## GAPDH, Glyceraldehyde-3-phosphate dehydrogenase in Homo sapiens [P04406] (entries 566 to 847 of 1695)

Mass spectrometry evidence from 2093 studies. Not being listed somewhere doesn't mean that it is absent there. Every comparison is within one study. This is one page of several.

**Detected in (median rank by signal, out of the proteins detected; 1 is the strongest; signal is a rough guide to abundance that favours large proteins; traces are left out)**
- SiHa cells | rank 9 of 1400 (1 study)
- skeletal muscle | rank 11 of 2100 (17 studies, middle half 7 to 14)
- skeletal muscle myotubes | rank 14 of 3400 (2 studies, 5 to 23)
- pluripotent stem cells | rank 18 of 5600 (1 study)
- head and neck squamous cell carcinoma tumor | rank 23 of 9200 (1 study)
- CD8+ T cells | rank 11 of 2100 (5 studies, 5 to 12)
- renal proximal tubular epithelial cells | rank 21 of 7500 (1 study)
- 3D bone model | rank 14 of 3300 (1 study)
- renal proximal tubular epithelial cells (Homo sapiens with BK polyomavirus) | rank 21 of 7500 (1 study)
- C-28/I2 cells | rank 15 of 3800 (1 study)
- MCF7 and T47D cells | rank 21 of 7400 (1 study)
- GAMG cells | rank 20 of 7000 (2 studies, 16 to 25)
- HFE145 cells | rank 12 of 2400 (1 study)
- white matter | rank 11 of 2000 (6 studies, 9 to 73)
- breast cell lines | rank 12 of 2300 (1 study)
- infrarenal aorta | rank 12 of 2300 (1 study)
- soleus muscle | rank 17 of 4700 (2 studies, 11 to 23)
- trophoblast stem cells | rank 18 of 5200 (2 studies, 6 to 30)
- T-REx-293 cells | rank 21 of 7100 (2 studies, 8 to 34)
- HK-2 cells | rank 17 of 4600 (2 studies, 10 to 24)
- CD8+ CAR-T cells | rank 20 of 6400 (1 study)
- heart left ventricle | rank 14 of 3100 (5 studies, 11 to 18)
- adrenal gland | rank 20 of 6300 (3 studies, 17 to 37)
- T47D cells | rank 16 of 4300 (8 studies, middle half 9 to 39)
- iPSC-derived microglia | rank 18 of 4800 (4 studies, 16 to 83)
- MelJuSo cells | rank 18 of 5000 (2 studies, 5 to 31)
- astrocytes (Homo sapiens with Human immunodeficiency virus 1 with Severe acute respiratory syndrome coronavirus 2) | rank 19 of 5600 (1 study)
- thoracic aorta | rank 21 of 6800 (1 study)
- organotypic epidermis | rank 21 of 6700 (1 study)
- frontal lobe | rank 14 of 3000 (1 study)
- HCC38 cells | rank 8 of 960 (1 study)
- cultured adipocytes | rank 20 of 6000 (1 study)
- olfactory mucosa | rank 15 of 3300 (1 study)
- CA1 region of hippocampus | rank 19 of 5300 (1 study)
- blood neutrophils | rank 16 of 3500 (10 studies, middle half 12 to 21)
- pancreatic ductal adenocarcinoma xenograft (Homo sapiens with Mus musculus) | rank 14 of 2800 (1 study)
- KM12L4a cells | rank 20 of 5600 (1 study)
- oral squamous cell carcinoma | rank 18 of 4600 (1 study)
- TIG-3 cells | rank 22 of 6700 (1 study)
- MEL202 R625G-DEG cells | rank 24 of 7900 (1 study)
- HCA2 fibroblasts | rank 12 of 2000 (1 study)
- SNU-423 cells | rank 22 of 6600 (1 study)
- motor cortex | rank 15 of 3000 (1 study)
- Calu-3 cells | rank 24 of 7400 (2 studies, 9 to 38)
- bone marrow | rank 17 of 3800 (2 studies, 4 to 30)
- T24 cells | rank 15 of 3000 (3 studies, 3 to 260)
- hippocampal graft (Homo sapiens with Mus musculus) | rank 24 of 7600 (1 study)
- H1792 cells | rank 15 of 2900 (1 study)
- hepatocyte-like cells | rank 16 of 3300 (1 study)
- skeletal muscle fibers | rank 13 of 2200 (7 studies, 4 to 56)
- SNU-475 cells | rank 9 of 1000 (1 study)
- NCI-H1568 cells | rank 24 of 7200 (1 study)
- HFF cells infected with parasites (Toxoplasma gondii with Homo sapiens) | rank 18 of 4000 (1 study)
- skin organoid epidermis | rank 24 of 7100 (1 study)
- maternal-fetal contact region | rank 10 of 1200 (1 study)
- cultured breast cell line | rank 24 of 6900 (1 study)
- KM12 cells | rank 22 of 5500 (2 studies, 7 to 36)
- iPSC-derived astrocytes | rank 24 of 6800 (4 studies, 2 to 69)
- lung | rank 16 of 3200 (10 studies, middle half 6 to 31)
- brain parenchyma | rank 7 of 570 (1 study)
- ABC-1 cells | rank 17 of 3300 (1 study)
- iPSC-derived cardioids | rank 20 of 4600 (1 study)
- WM989-A6-G3 cells | rank 5 of 280 (1 study)
- testicular peritubular cells | rank 15 of 2600 (2 studies, 13 to 17)
- epidermis of skin equivalent | rank 18 of 3700 (1 study)
- femoral artery | rank 18 of 3600 (1 study)
- H441 cells | rank 26 of 7600 (3 studies, 12 to 28)
- BxPC-3 cells | rank 11 of 1300 (2 studies, 5 to 17)
- mammary epithelial and breast cancer cell lines | rank 20 of 4300 (1 study)
- iPS cells | rank 18 of 3400 (5 studies, 7 to 32)
- kidney tubules | rank 22 of 5000 (1 study)
- SCC-25 cells | rank 18 of 3300 (1 study)
- differentiated neural progenitor cells | rank 25 of 5900 (1 study)
- fibroblasts (Homo sapiens with Human betaherpesvirus 5) | rank 27 of 6900 (1 study)
- Huh7 cells (Homo sapiens with Dengue virus) | rank 14 of 1800 (1 study)
- kidney | rank 18 of 3000 (9 studies, middle half 7 to 25)
- SU-DIPGXIII cells | rank 17 of 2600 (1 study)
- triple-negative breast cancer cells | rank 16 of 2300 (1 study)
- AC16 cells | rank 27 of 6500 (2 studies, 9 to 45)
- gastric tumor tissue | rank 13 of 1500 (1 study)
- prostate | rank 17 of 2500 (5 studies, 7 to 33)
- colorectal adenoma | rank 24 of 5200 (2 studies, 6 to 43)
- SKOV3-IP1 cells | rank 27 of 6300 (1 study)
- prostate cancer cells | rank 23 of 4500 (4 studies, 5 to 54)
- teratoma | rank 20 of 3400 (1 study)
- CHP-212 cells | rank 15 of 1900 (1 study)
- colon | rank 18 of 2700 (11 studies, middle half 14 to 30)
- valve interstitial cells | rank 30 of 7600 (1 study)
- T-ALL cells | rank 24 of 4800 (2 studies, 10 to 38)
- alveoli | rank 13 of 1400 (1 study)
- THP-1 macrophages | rank 24 of 4800 (11 studies, middle half 20 to 28)
- tumor-associated macrophages | rank 24 of 4700 (2 studies, 3 to 45)
- C-33 A cells | rank 13 of 1400 (1 study)
- Hep3B2.1-7 cells | rank 29 of 6600 (1 study)
- ascending colon | rank 17 of 2300 (1 study)
- epithelium overlying fibroblastic foci | rank 18 of 2500 (1 study)
- Burkitt lymphoma tumor | rank 25 of 4900 (1 study)
- oral squamous cell carcinoma tissue | rank 15 of 1700 (1 study)
- pelvis | rank 27 of 5400 (1 study)
- CD4+ T cells | rank 19 of 2700 (5 studies, 7 to 43)
- Hs 578T cells | rank 28 of 5600 (2 studies, 12 to 43)
- H1944 cells | rank 19 of 2700 (1 study)
- primary hepatocytes | rank 26 of 4900 (3 studies, 15 to 29)
- lens | rank 11 of 880 (2 studies)
- peripheral nerve | rank 8 of 450 (1 study)
- BPH1 cells | rank 15 of 1600 (1 study)
- heart | rank 18 of 2400 (6 studies, 9 to 25)
- iPSC-derived skeletal muscle cells | rank 13 of 1200 (1 study)
- SUIT-2.028 cells | rank 16 of 1700 (1 study)
- honeycomb cyst airway | rank 23 of 3500 (1 study)
- trophectoderm-like cells | rank 36 of 8600 (1 study)
- endothelial cells | rank 20 of 2700 (2 studies, 11 to 29)
- urinary bladder | rank 22 of 3100 (2 studies, 18 to 25)
- proximal tubular epithelial cells | rank 31 of 6400 (1 study)
- transplanted colon organoids | rank 27 of 4700 (1 study)
- OMM2.5 cells | rank 23 of 3400 (1 study)
- iris | rank 21 of 2800 (1 study)
- MDA-MB-435 cells | rank 18 of 2000 (1 study)
- myospheres | rank 20 of 2500 (1 study)
- aortic valve | rank 25 of 3800 (1 study)
- A431/CCKBR cells | rank 24 of 3500 (1 study)
- gastric tumor stroma | rank 16 of 1500 (1 study)
- neutrophils | rank 22 of 2900 (5 studies, 7 to 45)
- vertebra | rank 31 of 5700 (1 study)
- mesangial cells | rank 34 of 6800 (1 study)
- platelets | rank 23 of 3100 (7 studies, 6 to 33)
- ReN-derived astrocytes | rank 20 of 2300 (1 study)
- colon submucosa/wall | rank 23 of 3000 (1 study)
- T2 cells | rank 29 of 4700 (1 study)
- HLE-B3 cells | rank 29 of 4600 (1 study)
- perirhinal cortex | rank 30 of 4900 (1 study)
- RC-K8 cells | rank 38 of 7800 (1 study)
- skeletal muscle organoids | rank 13 of 920 (1 study)
- embryo | rank 15 of 1200 (1 study)
- THP-1 macrophages (Homo sapiens with Vaccinia virus) | rank 37 of 7200 (1 study)
- jejunal mucosa | rank 35 of 6400 (1 study)
- leukocytes | rank 13 of 880 (1 study)
- liver | rank 30 of 4700 (21 studies, middle half 19 to 34)
- macrophages | rank 26 of 3600 (2 studies, 14 to 39)
- epiretinal membrane | rank 15 of 1200 (1 study)
- gingival crevicular fluid (Homo sapiens with microbial community) | rank 22 of 2500 (1 study)
- pelvis bone marrow | rank 33 of 5500 (1 study)
- left ventricle myocardium | rank 23 of 2700 (3 studies, 3 to 89)
- SW480 and SW620 cells | rank 27 of 3700 (1 study)
- CD4+ CAR-T cells | rank 32 of 5100 (1 study)
- small airway | rank 23 of 2600 (1 study)
- mature scar | rank 17 of 1400 (1 study)
- glioblastoma stem cells | rank 24 of 2900 (2 studies, 2 to 47)
- A431 cells | rank 36 of 6200 (4 studies, 7 to 150)
- skin-derived mast cells | rank 29 of 4100 (1 study)
- brain capillary | rank 9 of 390 (1 study)
- H460 cells | rank 32 of 4800 (2 studies, 14 to 49)
- air-liquid interface bronchial epithelial cultures (Homo sapiens with Rhinovirus C) | rank 20 of 1900 (1 study)
- carotid artery | rank 16 of 1200 (2 studies, 9 to 23)
- RH36 cells | rank 30 of 4300 (1 study)
- skin mast cells | rank 25 of 2900 (1 study)
- Purkinje cells | rank 27 of 3400 (1 study)
- bone marrow mesenchymal stromal cells | rank 32 of 4800 (2 studies, 2 to 63)
- BT40 cells | rank 32 of 4600 (1 study)
- gastric tumor tissue immune cells | rank 19 of 1600 (1 study)
- tonsil | rank 28 of 3600 (2 studies, 23 to 34)
- white blood cells | rank 22 of 2100 (2 studies, 19 to 25)
- pheochromocytoma cells | rank 29 of 3600 (1 study)
- stem cell-derived islets | rank 33 of 4700 (1 study)
- LNCaP-abl cells | rank 21 of 1900 (1 study)
- NLF cells | rank 29 of 3600 (1 study)
- uterine fluid | rank 24 of 2400 (1 study)
- naive pluripotent stem cells | rank 32 of 4300 (1 study)
- bile duct | rank 26 of 2800 (2 studies, 24 to 28)
- kidney stone | rank 10 of 400 (1 study)
- stratum corneum | rank 22 of 1800 (2 studies, 18 to 25)
- iPSC-derived astrocytes (Homo sapiens with JC polyomavirus) | rank 44 of 7600 (1 study)
- kidney tubulointerstitium | rank 42 of 6800 (1 study)
- Tig120 fibroblasts | rank 30 of 3500 (1 study)
- NCM460 cells | rank 19 of 1300 (1 study)
- cerebellar cortex | rank 18 of 1100 (2 studies, 1 to 34)
- exocrine pancreas parenchyma | rank 26 of 2500 (1 study)
- NCI-H660 cells | rank 51 of 9500 (1 study)
- placenta | rank 21 of 1600 (3 studies, 19 to 48)
- substantia nigra | rank 30 of 3200 (4 studies, 6 to 100)
- distal colon | rank 21 of 1600 (1 study)
- hepatocyte spheroids | rank 30 of 3200 (3 studies, 7 to 110)
- lung alveoli | rank 22 of 1700 (1 study)
- jejunal enterocytes | rank 42 of 6200 (1 study)
- SW1710 cells | rank 27 of 2500 (1 study)
- 2-cell embryo | rank 42 of 6100 (1 study)
- thyroid gland | rank 34 of 4000 (3 studies, 13 to 79)
- germinal vesicle oocytes | rank 42 of 6000 (1 study)
- A549 cells (Homo sapiens with Influenza A virus) | rank 46 of 7100 (4 studies, 6 to 69)
- esophagus | rank 28 of 2800 (6 studies, 10 to 48)
- blood platelets | rank 28 of 2600 (4 studies, 23 to 49)
- vertebral bone marrow | rank 15 of 760 (1 study)
- red blood cells | rank 12 of 490 (9 studies, middle half 11 to 15)
- internal thoracic artery endothelial cells | rank 30 of 3000 (1 study)
- SGBS preadipocytes | rank 28 of 2600 (1 study)
- meningioma | rank 18 of 1100 (3 studies, 14 to 43)
- melanoma tumor | rank 29 of 2700 (1 study)
- proximal colon | rank 22 of 1600 (1 study)
- temporal cortex | rank 39 of 4800 (2 studies, 27 to 51)
- embryoid bodies | rank 48 of 7200 (1 study)
- metastatic tumor | rank 26 of 2100 (1 study)
- epidermal keratinocytes | rank 31 of 2900 (3 studies, 6 to 41)
- upper respiratory tract swabs (Homo sapiens with Severe acute respiratory syndrome coronavirus 2) | rank 20 of 1200 (1 study)
- differentiated SH-SY5Y cells | rank 21 of 1300 (1 study)
- B cells | rank 31 of 2900 (3 studies, 13 to 81)
- arterial media | rank 15 of 670 (1 study)
- cerebral arteries | rank 12 of 430 (1 study)
- fibroblastic foci | rank 26 of 2000 (2 studies, 24 to 28)
- intracellular in epithelial cells (Pseudomonas aeruginosa with Homo sapiens) | rank 38 of 4200 (1 study)
- intestine | rank 28 of 2400 (2 studies, 13 to 44)
- bone marrow plasma cells | rank 37 of 3900 (1 study)
- anus | rank 30 of 2600 (1 study)
- cartilage | rank 15 of 620 (1 study)
- podocytes | rank 32 of 2700 (2 studies, 7 to 56)
- terminal ileum | rank 24 of 1500 (1 study)
- reticulocytes | rank 21 of 1200 (1 study)
- craniopharyngioma | rank 37 of 3600 (1 study)
- nasal mucosa | rank 30 of 2400 (2 studies, 12 to 49)
- peripheral blood mononuclear cells | rank 48 of 5900 (5 studies, 8 to 250)
- bone marrow reticulocytes | rank 26 of 1700 (1 study)
- neuroblastoma cells | rank 25 of 1600 (3 studies, 6 to 33)
- seminal vesicle | rank 27 of 1800 (1 study)
- breast lobules | rank 19 of 900 (1 study)
- ileum | rank 38 of 3500 (1 study)
- adipose tissue mast cells | rank 35 of 3000 (1 study)
- skull bone marrow | rank 43 of 4300 (1 study)
- visceral adipose tissue | rank 31 of 2300 (3 studies, 9 to 58)
- inner limiting membrane | rank 17 of 670 (1 study)
- esophageal epithelium | rank 33 of 2500 (1 study)
- NCI-H929 cells | rank 61 of 8500 (1 study)
- carotid atherosclerotic plaque | rank 37 of 3000 (2 studies, 32 to 42)
- stool | rank 13 of 370 (1 study)
- ileal surface epithelium | rank 22 of 1100 (1 study)
- colon goblet cells | rank 56 of 6800 (1 study)
- MSTO-211H spheroids | rank 13 of 360 (1 study)
- urothelial tumor cells | rank 42 of 3700 (1 study)
- vertebra bone marrow | rank 51 of 5400 (1 study)
- pancreatic islets | rank 48 of 4700 (3 studies, 3 to 63)
- coronary artery | rank 21 of 880 (1 study)
- TT cells | rank 64 of 8100 (1 study)
- thrombus | rank 30 of 1800 (2 studies, 19 to 41)
- H1975 cells | rank 40 of 3000 (1 study)
- gingival fibroblasts (Homo sapiens with Human alphaherpesvirus 1) | rank 53 of 5200 (1 study)
- liver spheroids | rank 45 of 3700 (2 studies, 23 to 67)
- synovial membrane | rank 62 of 7000 (1 study)
- tear fluid | rank 36 of 2100 (8 studies, middle half 31 to 45)
- tear fluid and conjunctival cells | rank 26 of 1100 (1 study)
- skin | rank 33 of 1800 (16 studies, middle half 23 to 47)
- blastocyst | rank 60 of 5800 (1 study)
- gingiva | rank 30 of 1400 (1 study)
- oocytes | rank 35 of 1900 (1 study)
- small intestine epithelium | rank 24 of 890 (1 study)
- PEO1 cells | rank 65 of 6300 (1 study)
- interventricular septum | rank 61 of 5400 (1 study)
- ovary | rank 50 of 3600 (2 studies, 47 to 53)
- adipocytes | rank 51 of 3700 (2 studies, 39 to 63)
- meninges | rank 44 of 2800 (2 studies, 10 to 78)
- dermis | rank 40 of 2300 (3 studies, 25 to 57)
- Expi293F cells | rank 49 of 3400 (1 study)
- sperm | rank 43 of 2600 (9 studies, middle half 33 to 91)
- pancreas | rank 43 of 2600 (7 studies, 20 to 330)
- epidermis | rank 32 of 1400 (6 studies, 17 to 70)
- pleura | rank 64 of 5500 (1 study)
- lung fibroblasts on scaffold | rank 17 of 390 (1 study)
- tubulointerstitium | rank 31 of 1300 (1 study)
- NBL-S cells | rank 54 of 3900 (1 study)
- vestibular schwannoma | rank 20 of 530 (1 study)
- liver metastasis | rank 73 of 7000 (1 study)
- hepatocytes | rank 52 of 3500 (7 studies, 7 to 290)
- VM-Cub-1 cells | rank 43 of 2400 (1 study)
- breast | rank 45 of 2600 (5 studies, 28 to 54)
- urothelial tumoroids | rank 55 of 3800 (1 study)
- placental villi (Homo sapiens with Zika virus) | rank 51 of 3200 (1 study)
- medial ganglionic eminence | rank 25 of 760 (1 study)
- MKN45 cells | rank 45 of 2400 (1 study)
- appendix | rank 41 of 2000 (1 study)
- glomerulus | rank 35 of 1400 (5 studies, 5 to 41)
- uterosacral ligament | rank 28 of 870 (1 study)
- drain fluid | rank 37 of 1500 (1 study)
- lateral ganglionic eminence | rank 27 of 770 (1 study)
- subplate | rank 28 of 830 (1 study)
- blood | rank 30 of 950 (3 studies, 9 to 49)